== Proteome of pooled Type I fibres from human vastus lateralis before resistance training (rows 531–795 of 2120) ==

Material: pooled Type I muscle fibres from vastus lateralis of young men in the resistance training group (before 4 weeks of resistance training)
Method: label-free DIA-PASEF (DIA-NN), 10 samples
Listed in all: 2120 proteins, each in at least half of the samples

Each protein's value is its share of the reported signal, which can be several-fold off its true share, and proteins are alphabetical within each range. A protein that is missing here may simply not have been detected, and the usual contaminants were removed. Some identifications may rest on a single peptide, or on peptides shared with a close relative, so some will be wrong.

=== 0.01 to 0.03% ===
Actin-binding LIM protein 2 (ABLIM2) [Q6H8Q1]
Short/branched chain specific acyl-CoA dehydrogenase, mitochondrial (ACADSB) [P45954]
Arf-GAP with coiled-coil, ANK repeat and PH domain-containing protein 1 (ACAP1) [Q15027]
Acyl-coenzyme A thioesterase 13 (ACOT13) [Q9NPJ3]
Acyl-coenzyme A thioesterase 9, mitochondrial (ACOT9) [Q9Y305]
Low molecular weight phosphotyrosine protein phosphatase (ACP1) [P24666]
Alpha-actinin-1 (ACTN1) [P12814]
Alpha-centractin (ACTR1A) [P61163]
Aminoacylase-1 (ACY1) [Q03154]
Alcohol dehydrogenase class-3 (ADH5) [P11766]
Adenylosuccinate lyase (ADSL) [P30566]
Neuroblast differentiation-associated protein AHNAK (AHNAK) [Q09666]
Alpha-2-HS-glycoprotein (AHSG) [P02765]
Aldo-keto reductase family 1 member C3 (AKR1C3) [P42330]
Cytosolic 10-formyltetrahydrofolate dehydrogenase (ALDH1L1) [O75891]
Alpha-aminoadipic semialdehyde dehydrogenase (ALDH7A1) [P49419]
Annexin A1 (ANXA1) [P04083]
Apolipoprotein A-II (APOA2) [P02652]
Apolipoprotein A-IV (APOA4) [P06727]
MICOS complex subunit MIC27 (APOOL) [Q6UXV4]
ADP-ribosylation factor 1 (ARF1) [P84077]
ADP-ribosylation factor 6 (ARF6) [P62330]
Acid ceramidase (ASAH1) [Q13510]
Argininosuccinate synthase (ASS1) [P00966]
Outer mitochondrial transmembrane helix translocase (ATAD1) [Q8NBU5]
Bifunctional purine biosynthesis protein ATIC (ATIC) [P31939]
Bleomycin hydrolase (BLMH) [Q13867]
Biliverdin reductase A (BLVRA) [P53004]
Bone marrow stromal antigen 2 (BST2) [Q10589]
Voltage-dependent L-type calcium channel subunit beta-1 (CACNB1) [Q02641]
Voltage-dependent calcium channel gamma-1 subunit (CACNG1) [Q06432]
Caldesmon (CALD1) [Q05682]
Calcium/calmodulin-dependent protein kinase type II subunit delta (CAMK2D) [Q13557]
Cullin-associated NEDD8-dissociated protein 2 (CAND2) [O75155]
Adenylyl cyclase-associated protein 1 (CAP1) [Q01518]
Calpain small subunit 1 (CAPNS1) [P04632]
Calpastatin (CAST) [P20810]
Caveolin-1 (CAV1) [Q03135]
3-oxoacyl-[acyl-carrier-protein] reductase (CBR4) [Q8N4T8]
T-complex protein 1 subunit gamma (CCT3) [P49368]
T-complex protein 1 subunit epsilon (CCT5) [P48643]
Platelet glycoprotein 4 (CD36) [P16671]
Cell division control protein 42 homolog (CDC42) [P60953]
Collagen alpha-2(IV) chain (COL4A2) [P08572]
COP9 signalosome complex subunit 2 (COPS2) [P61201]
Ubiquinone biosynthesis monooxygenase COQ6, mitochondrial (COQ6) [Q9Y2Z9]
NADPH-dependent 3-demethoxyubiquinone 3-hydroxylase, mitochondrial (COQ7) [Q99807]
Coronin-6 (CORO6) [Q6QEF8]
Ketimine reductase mu-crystallin (CRYM) [Q14894]
Casein kinase II subunit beta (CSNK2B) [P67870]
Cathepsin B (CTSB) [P07858]
Cathepsin D (CTSD) [P07339]
Cytochrome b5 type B (CYB5B) [O43169]
CYFIP-related Rac1 interactor B (CYRIB) [Q9NUQ9]
DNA damage-binding protein 1 (DDB1) [Q16531]
ATP-dependent RNA helicase DDX1 (DDX1) [Q92499]
Probable ATP-dependent RNA helicase DDX17 (DDX17) [Q92841]
Spliceosome RNA helicase DDX39B (DDX39B) [Q13838]
Diablo IAP-binding mitochondrial protein (DIABLO) [Q9NR28]
DnaJ homolog subfamily A member 2 (DNAJA2) [O60884]
DnaJ homolog subfamily B member 4 (DNAJB4) [Q9UDY4]
Dynamin-1-like protein (DNM1L) [O00429]
Ethylmalonyl-CoA decarboxylase (ECHDC1) [Q9NTX5]
Enoyl-CoA hydratase domain-containing protein 3, mitochondrial (ECHDC3) [Q96DC8]
EH domain-containing protein 2 (EHD2) [Q9NZN4]
Eukaryotic translation initiation factor 3 subunit J (EIF3J) [O75822]
Elongin-C (ELOC) [Q15369]
Endonuclease domain-containing 1 protein (ENDOD1) [O94919]
Endoplasmic reticulum resident protein 29 (ERP29) [P30040]
Oxaloacetate tautomerase FAHD1, mitochondrial (FAHD1) [Q6P587]
Phenylalanine--tRNA ligase beta subunit (FARSB) [Q9NSD9]
Farnesyl pyrophosphate synthase (FDPS) [P14324]
Fibrinogen beta chain (FGB) [P02675]
Peptidyl-prolyl cis-trans isomerase FKBP2 (FKBP2) [P26885]
Filamin-B (FLNB) [O75369]
Frataxin, mitochondrial (FXN) [Q16595]
1,4-alpha-glucan-branching enzyme (GBE1) [Q04446]
Vitamin D-binding protein (GC) [P02774]
Glyoxalase domain-containing protein 4 (GLOD4) [Q9HC38]
Guanine nucleotide-binding protein G(I)/G(S)/G(T) subunit beta-2 (GNB2) [P62879]
Glutathione peroxidase 1 (GPX1) [P07203]
Growth factor receptor-bound protein 2 (GRB2) [P62993]
Glutathione S-transferase Mu 1 (GSTM1) [P09488]
Histone H1.0 (H1-0) [P07305]
Histone H1.2 (H1-2) [P16403]
Histone H2A type 2-C (H2AC20) [Q16777]
Histone H4 (H4C1) [P62805]
Hydroxyacylglutathione hydrolase, mitochondrial (HAGH) [Q16775]
Histidine--tRNA ligase, cytoplasmic (HARS1) [P12081]
Hemoglobin subunit zeta (HBZ) [P02008]
Hepatoma-derived growth factor (HDGF) [P51858]
Hexokinase-1 (HK1) [P19367]
High mobility group protein B1 (HMGB1) [P09429]
Heterogeneous nuclear ribonucleoproteins A2/B1 (HNRNPA2B1) [P22626]
Heterogeneous nuclear ribonucleoprotein M (HNRNPM) [P52272]
Sarcoplasmic reticulum histidine-rich calcium-binding protein (HRC) [P23327]
Endoplasmin (HSP90B1) [P14625]
Isocitrate dehydrogenase [NAD] subunit beta, mitochondrial (IDH3B) [O43837]
Isopentenyl-diphosphate Delta-isomerase 1 (IDI1) [Q13907]
Immunoglobulin kappa variable 3D-11 (IGKV3D-11) [A0A0A0MRZ8]
Inositol monophosphatase 1 (IMPA1) [P29218]
Importin-5 (IPO5) [O00410]
Isovaleryl-CoA dehydrogenase, mitochondrial (IVD) [P26440]
Kininogen-1 (KNG1) [P01042]
Importin subunit alpha-3 (KPNA4) [O00629]
Importin subunit beta-1 (KPNB1) [Q14974]
Serine beta-lactamase-like protein LACTB, mitochondrial (LACTB) [P83111]
Laminin subunit alpha-2 (LAMA2) [P24043]
Laminin subunit beta-1 (LAMB1) [P07942]
Laminin subunit beta-2 (LAMB2) [P55268]
Cytosol aminopeptidase (LAP3) [P28838]
U6 snRNA-associated Sm-like protein LSm2 (LSM2) [Q9Y333]
Complex III assembly factor LYRM7 (LYRM7) [Q5U5X0]
Microtubule-associated protein 1 light chain 3 beta 2 (MAP1LC3B2) [A6NCE7]
Microtubule-associated protein 4 (MAP4) [P27816]
Mitogen-activated protein kinase 12 (MAPK12) [P53778]
Microtubule-associated protein RP/EB family member 2 (MAPRE2) [Q15555]
Microtubule-associated protein tau (MAPT) [P10636]
Methionine adenosyltransferase 2 subunit beta (MAT2B) [Q9NZL9]
Enoyl-[acyl-carrier-protein] reductase, mitochondrial (MECR) [Q9BV79]
Glutathione S-transferase 3, mitochondrial (MGST3) [O14880]
Protein MIX23 (MIX23) [Q4VC31]
Muscular LMNA-interacting protein (MLIP) [Q5VWP3]
Mitochondrial pyruvate carrier 2 (MPC2) [O95563]
Methionine-R-sulfoxide reductase B2, mitochondrial (MSRB2) [Q9Y3D2]
S-methyl-5'-thioadenosine phosphorylase (MTAP) [Q13126]
Metaxin-2 (MTX2) [O75431]
Musculoskeletal embryonic nuclear protein 1 (MUSTN1) [Q8IVN3]
Myosin-9 (MYH9) [P35579]
Myosin light polypeptide 6 (MYL6) [P60660]
Nascent polypeptide-associated complex subunit alpha, muscle-specific form (NACA) [E9PAV3]
Alpha-soluble NSF attachment protein (NAPA) [P54920]
Asparagine--tRNA ligase, cytoplasmic (NARS1) [O43776]
NAD(P)H-hydrate epimerase (NAXE) [Q8NCW5]
NADH dehydrogenase [ubiquinone] 1 alpha subcomplex subunit 11 (NDUFA11) [Q86Y39]
NADH dehydrogenase [ubiquinone] 1 alpha subcomplex subunit 12 (NDUFA12) [Q9UI09]
NADH dehydrogenase [ubiquinone] 1 subunit C2 (NDUFC2) [O95298]
Nidogen-1 (NID1) [P14543]
Protein NipSnap homolog 3B (NIPSNAP3B) [Q9BS92]
Nucleoside diphosphate kinase A (NME1) [P15531]
Probable aminopeptidase NPEPL1 (NPEPL1) [Q8NDH3]
Nucleophosmin (NPM1) [P06748]
OCIA domain-containing protein 1 (OCIAD1) [Q9NX40]
Mimecan (OGN) [P20774]
Dynamin-like GTPase OPA1, mitochondrial (OPA1) [O60313]
Alpha-1-acid glycoprotein 1 (ORM1) [P02763]
Ubiquitin thioesterase OTUB1 (OTUB1) [Q96FW1]
Platelet-activating factor acetylhydrolase IB subunit beta (PAFAH1B1) [P43034]
Mitochondrial import inner membrane translocase subunit TIM16 (PAM16) [Q9Y3D7]
Pterin-4-alpha-carbinolamine dehydratase (PCBD1) [P61457]
Poly(rC)-binding protein 2 (PCBP2) [Q15366]
Propionyl-CoA carboxylase alpha chain, mitochondrial (PCCA) [P05165]
Propionyl-CoA carboxylase beta chain, mitochondrial (PCCB) [P05166]
Ethanolamine-phosphate cytidylyltransferase (PCYT2) [Q99447]
Protein disulfide-isomerase A3 (PDIA3) [P30101]
Protein disulfide-isomerase A6 (PDIA6) [Q15084]
PGC-1 and ERR-induced regulator in muscle protein 1 (PERM1) [Q5SV97]
Prefoldin subunit 1 (PFDN1) [O60925]
Prefoldin subunit 2 (PFDN2) [Q9UHV9]
Phosphoglucomutase-like protein 5 (PGM5) [Q15124]
Glycerol-3-phosphate phosphatase (PGP) [A6NDG6]
Membrane-associated progesterone receptor component 2 (PGRMC2) [O15173]
Phosphorylase b kinase regulatory subunit beta (PHKB) [Q93100]
Peptidyl-prolyl cis-trans isomerase NIMA-interacting 1 (PIN1) [Q13526]
Plasminogen receptor (KT) (PLGRKT) [Q9HBL7]
Perilipin-3 (PLIN3) [O60664]
Perilipin-4 (PLIN4) [Q96Q06]
Perilipin-5 (PLIN5) [Q00G26]
Plastin-3 (PLS3) [P13797]
Inorganic pyrophosphatase (PPA1) [Q15181]
Inorganic pyrophosphatase 2, mitochondrial (PPA2) [Q9H2U2]
Peptidyl-prolyl cis-trans isomerase B (PPIB) [P23284]
Serine/threonine-protein phosphatase PP1-beta catalytic subunit (PPP1CB) [P62140]
5'-AMP-activated protein kinase catalytic subunit alpha-2 (PRKAA2) [P54646]
cAMP-dependent protein kinase catalytic subunit alpha (PRKACA) [P17612]
Peroxiredoxin-like 2A (PRXL2A) [Q9BRX8]
Proteasome subunit alpha type-3 (PSMA3) [P25788]
Proteasome subunit beta type-4 (PSMB4) [P28070]
Proteasome subunit beta type-6 (PSMB6) [P28072]
26S proteasome regulatory subunit 6A (PSMC3) [P17980]
26S proteasome non-ATPase regulatory subunit 11 (PSMD11) [O00231]
26S proteasome non-ATPase regulatory subunit 13 (PSMD13) [Q9UNM6]
26S proteasome non-ATPase regulatory subunit 2 (PSMD2) [Q13200]
26S proteasome non-ATPase regulatory subunit 8 (PSMD8) [P48556]
26S proteasome non-ATPase regulatory subunit 9 (PSMD9) [O00233]
Serine/threonine-protein phosphatase 2A activator (PTPA) [Q15257]
Putative peptidyl-tRNA hydrolase PTRHD1 (PTRHD1) [Q6GMV3]
Pseudouridine-5'-phosphatase (PUDP) [Q08623]
Transcriptional activator protein Pur-alpha (PURA) [Q00577]
Glycogen phosphorylase, brain form (PYGB) [P11216]
Glutamine--tRNA ligase (QARS1) [P47897]
Ras-related protein Rab-10 (RAB10) [P61026]
Ras-related protein Rab-5B (RAB5B) [P61020]
Ras-related C3 botulinum toxin substrate 1 (RAC1) [P63000]
Ras-related protein Ral-A (RALA) [P11233]
Histone-binding protein RBBP7 (RBBP7) [Q16576]
Ribokinase (RBKS) [Q9H477]
Retinol-binding protein 4 (RBP4) [P02753]
2-iminobutanoate/2-iminopropanoate deaminase (RIDA) [P52758]
Ribonuclease inhibitor (RNH1) [P13489]
Ribose-5-phosphate isomerase (RPIA) [P49247]
Large ribosomal subunit protein uL1 (RPL10A) [P62906]
Large ribosomal subunit protein uL5 (RPL11) [P62913]
Large ribosomal subunit protein uL30 (RPL7) [P18124]
Large ribosomal subunit protein uL6 (RPL9) [P32969]
Dolichyl-diphosphooligosaccharide--protein glycosyltransferase subunit 1 (RPN1) [P04843]
Small ribosomal subunit protein eS12 (RPS12) [P25398]
Small ribosomal subunit protein eS21 (RPS21) [P63220]
Small ribosomal subunit protein uS2 (RPSA) [P08865]
RNA-splicing ligase RtcB homolog (RTCB) [Q9Y3I0]
NAD(P)H oxidoreductase RTN4IP1, mitochondrial (RTN4IP1) [Q8WWV3]
Protein S100-A10 (S100A10) [P60903]
Protein SCO1 homolog, mitochondrial (SCO1) [O75880]
Sterol carrier protein 2 (SCP2) [P22307]
Serpin B6 (SERPINB6) [P35237]
Protein SET (SET) [Q01105]
Beta-sarcoglycan (SGCB) [Q16585]
Gamma-sarcoglycan (SGCG) [Q13326]
NAD-dependent protein deacylase sirtuin-5, mitochondrial (SIRT5) [Q9NXA8]
S-phase kinase-associated protein 1 (SKP1) [P63208]
Long-chain fatty acid transport protein 1 (SLC27A1) [Q6PCB7]
Band 3 anion transport protein (SLC4A1) [P02730]
Smoothelin-like protein 2 (SMTNL2) [Q2TAL5]
Vacuolar-sorting protein SNF8 (SNF8) [Q96H20]
Alpha-1-syntrophin (SNTA1) [Q13424]
Extracellular superoxide dismutase [Cu-Zn] (SOD3) [P08294]
Spectrin beta chain, erythrocytic (SPTB) [P11277]
Serine-threonine kinase receptor-associated protein (STRAP) [Q9Y3F4]
Supervillin (SVIL) [O95425]
Heterogeneous nuclear ribonucleoprotein Q (SYNCRIP) [O60506]
Synaptojanin-2-binding protein (SYNJ2BP) [P57105]
Tubulin-specific chaperone C (TBCC) [Q15814]
Transcription factor A, mitochondrial (TFAM) [Q00059]
Mitochondrial import inner membrane translocase subunit Tim13 (TIMM13) [Q9Y5L4]
Trimethyllysine dioxygenase, mitochondrial (TMLHE) [Q9NVH6]
Target of Myb1 membrane trafficking protein (TOM1) [O60784]
Mitochondrial import receptor subunit TOM70 (TOMM70) [O94826]
Tripeptidyl-peptidase 1 (TPP1) [O14773]
Translationally-controlled tumor protein (TPT1) [P13693]
Heat shock protein 75 kDa, mitochondrial (TRAP1) [Q12931]
Tubulin alpha-8 chain (TUBA8) [Q9NY65]
Beta-taxilin (TXLNB) [Q8N3L3]
Thioredoxin domain-containing protein 12 (TXNDC12) [O95881]
NEDD8-conjugating enzyme Ubc12 (UBE2M) [P61081]
Protein unc-45 homolog B (UNC45B) [Q8IWX7]
Cytochrome b-c1 complex subunit 10 (UQCR11) [O14957]
Vinculin (VCL) [P18206]
Vacuolar protein sorting-associated protein 26A (VPS26A) [O75436]

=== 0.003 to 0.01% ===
T-complex protein 1 subunit zeta (CCT6A) [P40227]
Dynactin subunit 2 (DCTN2) [Q13561]
DnaJ homolog subfamily A member 3, mitochondrial (DNAJA3) [Q96EY1]
Eukaryotic translation initiation factor 4E (EIF4E) [P06730]
Enolase-phosphatase E1 (ENOPH1) [Q9UHY7]
Mitochondrial fission 1 protein (FIS1) [Q9Y3D6]
Peptidyl-prolyl cis-trans isomerase FKBP1A (FKBP1A) [P62942]
Glutamate dehydrogenase 1, mitochondrial (GLUD1) [P00367]
Histidine--tRNA ligase, mitochondrial (HARS2) [P49590]
Probable D-lactate dehydrogenase, mitochondrial (LDHD) [Q86WU2]
Large ribosomal subunit protein bL12m (MRPL12) [P52815]
Ubiquitin-like protein NEDD8 (NEDD8) [Q15843]
Cytosolic 5'-nucleotidase 1A (NT5C1A) [Q9BXI3]
Antithrombin-III (SERPINC1) [P01008]
Sorcin (SRI) [P30626]
Sarcospan (SSPN) [Q14714]
Mitochondrial import inner membrane translocase subunit TIM44 (TIMM44) [O43615]